NELL2 Protein kinase C-binding protein NELL2 in Homo sapiens

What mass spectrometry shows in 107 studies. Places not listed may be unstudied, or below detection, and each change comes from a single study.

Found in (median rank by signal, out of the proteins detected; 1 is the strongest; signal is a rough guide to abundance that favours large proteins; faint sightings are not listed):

- cerebrospinal fluid: rank 80 of 650 (33 studies, middle half 63 to 110)
- meninges: rank 280 of 2400 (1 study)
- aqueous humor: rank 260 of 740 (6 studies, 180 to 390)
- vitreous humor: rank 290 of 640 (3 studies, 150 to 330)
- hippocampal graft (Homo sapiens with Mus musculus): rank 1100 of 7600 (1 study)
- frontal cortex: rank 1400 of 4100 (3 studies, 1300 to 2200)
- dentate gyrus: rank 1700 of 4900 (1 study)
- iPSC-derived retinal pigment epithelium: rank 2100 of 7600 (1 study)
- hippocampus: rank 2000 of 4200 (3 studies, 1500 to 2300)
- CA1 region of hippocampus: rank 2200 of 5300 (1 study)
- white matter: rank 2100 of 4700 (2 studies, 1500 to 2700)
- cortical organoids: rank 2400 of 6100 (1 study)
- iPSC-derived midbrain progenitor cells: rank 2700 of 6700 (1 study)
- brain organoids (Homo sapiens with Oropouche virus): rank 2500 of 5200 (1 study)
- dorsolateral prefrontal cortex: rank 1900 of 2800 (1 study)
- embryoid bodies: rank 3500 of 9000 (1 study)
- occipital cortex: rank 2300 of 3800 (1 study)
- temporal cortex: rank 2600 of 4800 (2 studies, 2200 to 3000)
- entorhinal cortex: rank 2700 of 4800 (1 study)
- medulloblastoma: rank 3500 of 8200 (1 study)
- medulloblastoma tumor: rank 3600 of 8300 (1 study)
- perirhinal cortex: rank 2800 of 4900 (1 study)
- cerebral cortex: rank 3000 of 5600 (3 studies, 2100 to 3600)
- cerebral organoids: rank 3300 of 6800 (3 studies, 2300 to 5400)
- brain: rank 2500 of 3800 (1 study)
- prefrontal cortex: rank 3800 of 8500 (1 study)
- head and neck squamous cell carcinoma tumor: rank 4300 of 9200 (1 study)
- SW480 cells: rank 3900 of 7500 (2 studies, 2700 to 5100)
- A673 cells: rank 3700 of 6300 (1 study)
- D283 Med cells: rank 4700 of 9600 (1 study)
- embryonic stem cells: rank 4800 of 9000 (1 study)
- foreskin fibroblasts: rank 5000 of 9000 (1 study)
- retinal pigment epithelium: rank 4500 of 7100 (1 study)
- HEK293 cells: rank 5900 of 8700 (1 study)

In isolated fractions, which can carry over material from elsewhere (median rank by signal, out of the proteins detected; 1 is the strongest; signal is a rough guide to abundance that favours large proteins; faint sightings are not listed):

- H522 cells, culture medium: rank 19 of 1300 (1 study)
- SW480 cells, culture medium: rank 49 of 3700 (2 studies, 34 to 64)
- NB-19 cells, culture medium: rank 30 of 750 (1 study)
- Kelly cells, culture medium: rank 29 of 690 (1 study)
- cerebrospinal fluid, extracellular vesicles: rank 43 of 1300 (1 study)
- NCI-H2081 cells, culture medium: rank 59 of 1400 (1 study)
- HEK293 cells, culture medium: rank 91 of 1900 (2 studies, 16 to 170)
- cerebrospinal fluid, depleted of abundant proteins: rank 58 of 730 (4 studies, 34 to 68)
- HEK293T cells, culture medium: rank 90 of 1600 (1 study)
- SW480 cells, extracellular vesicles: rank 170 of 2000 (1 study)
- iPSC-derived astrocytes, culture medium: rank 230 of 3100 (1 study)
- cerebrospinal fluid, bead-enriched fraction: rank 220 of 1500 (1 study)
- cerebral organoids, extracellular vesicles: rank 210 of 1300 (1 study)
- neuroblastoma tumoroids, culture medium: rank 260 of 1200 (1 study)
- HCC4018 cells, culture medium: rank 290 of 1500 (1 study)
- Man-13 embryonic stem cells, culture medium: rank 380 of 2300 (1 study)
- induced pluripotent stem cells, culture medium: rank 400 of 1600 (1 study)
- HBEC34-KT cells, culture medium: rank 1200 of 5000 (1 study)
- angular gyrus, sarkosyl-insoluble fraction: rank 1900 of 7500 (1 study)

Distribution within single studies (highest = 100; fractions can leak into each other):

- bone cancer cell lines 100, autonomic ganglia cancer cell lines 12, pleura cancer cell lines 8
- embryoid bodies 100, embryonic stem cells 54, foreskin fibroblasts 53
- fractions of neural stem cells: cytosol 100, whole 90, nucleus 34

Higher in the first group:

- myelomeningocele vs healthy fetuses [amniotic fluid supernatant from human fetal pregnancies]: 9.6-fold (n=18)
- cortical organoids (IDMA medium) vs undifferentiated iPSCs [10-week cortical organoids differentiated from human induced pluripotent stem cells vs human induced pluripotent stem cells (UCLiOO017-A-1 line)]: 31-fold (n=3)
- cortical organoids (BrainPhys medium) vs undifferentiated iPSCs [10-week cortical organoids differentiated from human induced pluripotent stem cells vs human induced pluripotent stem cells (UCLiOO017-A-1 line)]: 40-fold (n=3)
- embryoid body differentiation vs undifferentiated stem cells [embryoid bodies differentiated from human H9 embryonic stem cells vs human H9 embryonic stem cells]: 1.8-fold (n=3)
- day 7 of neuronal induction vs undifferentiated iPSCs [human iPSC-derived cells carrying doxycycline-inducible NGN2, cultured feeder-free]: 2.5-fold (n=3)
- day 14 of neuronal induction vs undifferentiated iPSCs [human iPSC-derived cells carrying doxycycline-inducible NGN2, cultured feeder-free]: 2-fold (n=3)
- long-term estrogen-deprived (LTED) vs parental, both serum-starved and unstimulated [human MCF7 breast cancer cells]: 6.5-fold (n=3)
- differentiation for 10 days vs undifferentiated, wild type [human SH-SY5Y neuroblastoma cells]: 2.1-fold (n=3)
- day 90 vs day 60 [intact dorsal forebrain-enriched telencephalic organoids grown from human H9 embryonic stem cells]: 1.4-fold (n=3)

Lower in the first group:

- prototypic OROV BeAn infection vs mock [brain organoids derived from human induced pluripotent stem cells]: quantified only in Mock (n=3)
- novel reassortant OROV infection vs mock [brain organoids derived from human induced pluripotent stem cells]: quantified only in Mock (n=3)
- 1% blood spike-in vs no blood [cerebrospinal fluid from human donors]: 3.6-fold (n=4)
- leader vs follower subpopulation [conditioned medium of human H1299 leader subpopulation cells vs conditioned medium of human H1299 follower subpopulation cells]: quantified only in Follower (n=4)
- doxycycline-induced AFG3L2 E408Q vs uninduced (DMSO) [human HEK cells with inducible His-tagged AFG3L2]: 1.6-fold (n=5)
- doxycycline-induced SPG7 E409Q vs uninduced (DMSO) [human HEK cells with inducible His-tagged SPG7]: 3-fold (n=5)
- Inflachromene (5 days) vs untreated [proliferative early-passage human IMR90 lung fibroblasts]: quantified only in untreated (n=3)
- induced hepatocytes vs iPSCs, both control [induced hepatocytes differentiated from human iPSCs in culture vs human induced pluripotent stem cells]: quantified only in iPSC control (n=5)
- day 1 vs day 0 of neuronal differentiation [H9 human embryonic stem cells differentiating into induced neurons by NGN2 induction]: 1.5-fold (n=2)
- day 2 vs day 0 of neuronal differentiation [H9 human embryonic stem cells differentiating into induced neurons by NGN2 induction]: 1.5-fold (n=2)
- day 4 vs day 0 of neuronal differentiation [H9 human embryonic stem cells differentiating into induced neurons by NGN2 induction]: 1.5-fold (n=2)
- day 6 vs day 0 of neuronal differentiation [H9 human embryonic stem cells differentiating into induced neurons by NGN2 induction]: 1.3-fold (n=2)
- day 12 vs day 0 of neuronal differentiation [H9 human embryonic stem cells differentiating into induced neurons by NGN2 induction]: 1.5-fold (n=2)
- HSV-1 (MOI 0.1, 5 days) vs mock infection [human iPSC-derived (KOLF2.1J) neurons differentiated for 21 days]: quantified only in mock 5 d (n=3)
- HSV-1 (MOI 1, 5 days) vs mock infection [human iPSC-derived (KOLF2.1J) neurons differentiated for 21 days]: quantified only in mock 5 d (n=3)
- 12 h after enzymatic dissociation vs undissociated monolayer [human induced pluripotent stem cell-derived retinal pigment epithelium monolayers]: 1.9-fold (n=3)
- 48 h after enzymatic dissociation vs undissociated monolayer [human induced pluripotent stem cell-derived retinal pigment epithelium monolayers]: 2.3-fold (n=3)
- acidic pH 6.4 vs pH 7.4, both in hypoxia [human SW1222 colorectal cancer cells]: 1.6-fold (n=3)
- SW620 vs SW480 cells [human SW620 colorectal adenocarcinoma cells vs human SW480 colorectal adenocarcinoma cells]: 3-fold (n=3)

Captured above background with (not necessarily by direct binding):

- biotinylated glycoproteins vs non-biotinylated background, parental cells [culture medium of human 293T cells]: 87-fold (n=4)
- biotinylated glycoproteins vs non-biotinylated background, TECPR2 mutant cells [culture medium of human 293T cells]: 78-fold (n=4)

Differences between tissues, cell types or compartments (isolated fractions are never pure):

- membrane/organelle fraction vs cytosol, resting cells [Homo sapiens CD4+ T cells]: 2.5-fold higher (n=3)
- isolated cerebral vessels vs bulk cortical tissue [cortical brain tissue of healthy adult humans]: 4.7-fold lower (n=4)
- cerebrospinal fluid vs blood plasma, medulloblastoma patients [Homo sapiens extracellular vesicles]: 6.8-fold higher (n=3)
- nucleus vs whole cell input [human neural stem cells]: 2.2-fold lower (n=4)
- nucleus vs cytosol [human neural stem cells]: 2.4-fold lower (n=4)
- white matter vs cortex in control brain [laser-microdissected formalin-fixed post-mortem human brain tissue]: 2.9-fold higher (n=3)